# Proximity partners of the MAF long isoform (C-terminal BioID2) in human MCF7 breast cancer cells

MAF is a basic leucine-zipper transcription factor whose gene is amplified in some breast cancers and is linked to metastasis, particularly to bone. Here the long MAF isoform carried the biotin ligase BioID2 on its C-terminus and was expressed in oestrogen receptor-positive MCF7 cells supplied with biotin. Proteins biotinylated near the bait were captured on streptavidin and compared with captures from cells expressing BioID2 alone.

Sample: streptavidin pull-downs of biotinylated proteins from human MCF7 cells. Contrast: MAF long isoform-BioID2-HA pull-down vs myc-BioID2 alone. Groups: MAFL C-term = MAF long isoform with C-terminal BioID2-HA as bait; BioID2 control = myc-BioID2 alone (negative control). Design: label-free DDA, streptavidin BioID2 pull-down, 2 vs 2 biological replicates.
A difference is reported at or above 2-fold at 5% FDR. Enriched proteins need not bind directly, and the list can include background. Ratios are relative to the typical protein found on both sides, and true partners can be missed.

Of 1500 proteins tested, 19 were enriched.

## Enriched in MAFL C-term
- MAF, Transcription factor Maf	760x, 2/2 agree
- ZNF217, Zinc finger protein 217	110x, 2/2 agree
- NCOR2, Nuclear receptor corepressor 2	88x, 2/2 agree
- TAOK1, Serine/threonine-protein kinase TAO1	75x, 2/2 agree
- EP400, E1A-binding protein p400	59x, 2/2 agree
- TRIM33, E3 ubiquitin-protein ligase TRIM33	22x, 2/2 agree
- SMCHD1, Structural maintenance of chromosomes flexible hinge domain-containing protein 1	20x, 2/2 agree
- RREB1, Ras-responsive element-binding protein 1	20x, 2/2 agree
- WIZ, Protein Wiz	19x, 2/2 agree
- KDM1A, Lysine-specific histone demethylase 1A	18x, 2/2 agree
- NCOA3, Nuclear receptor coactivator 3	18x, 2/2 agree
- RCOR1, REST corepressor 1	17x, 2/2 agree
- TRPS1, Zinc finger transcription factor Trps1	15x, 2/2 agree
- INTS1, Integrator complex subunit 1	14x, 2/2 agree
- OGT, UDP-N-acetylglucosamine--peptide N-acetylglucosaminyltransferase 110 kDa subunit	10x, 2/2 agree
- TCF20, Transcription factor 20	9x, 2/2 agree
- SMARCA4, SWI/SNF-related matrix-associated actin-dependent regulator of chromatin subfamily A member 4	7.6x, 2/2 agree
- TSEN34, tRNA-splicing endonuclease subunit Sen34	7.3x, 2/2 agree
- GRHL1, Grainyhead-like protein 1 homolog	7.1x, 2/2 agree

Chromatin regulators dominate the enriched proteins, among them the CoREST-type repressor module of KDM1A (LSD1), RCOR1 and ZNF217, together with NCOR2 and the oestrogen receptor coactivator NCOA3. Proximity labelling marks neighbours of an overexpressed bait, so not every enriched protein need bind MAF directly.